## PHGDH D-3-phosphoglycerate dehydrogenase, Oryctolagus cuniculus [A0A5F9DF54]

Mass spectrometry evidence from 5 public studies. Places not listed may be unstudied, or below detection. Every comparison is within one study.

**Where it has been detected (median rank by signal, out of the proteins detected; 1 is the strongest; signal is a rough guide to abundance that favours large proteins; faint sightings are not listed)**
- liver (Oryctolagus cuniculus with Rabbit haemorrhagic disease virus): no. 310 of 1200 (1 study)
- liver: no. 330 of 800 (3 studies, 220 to 400)
- heart left ventricle: no. 2100 of 4300 (1 study)

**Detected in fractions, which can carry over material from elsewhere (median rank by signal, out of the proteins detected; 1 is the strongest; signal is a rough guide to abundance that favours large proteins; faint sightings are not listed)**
- brain, extracellular vesicles: no. 230 of 1600 (1 study)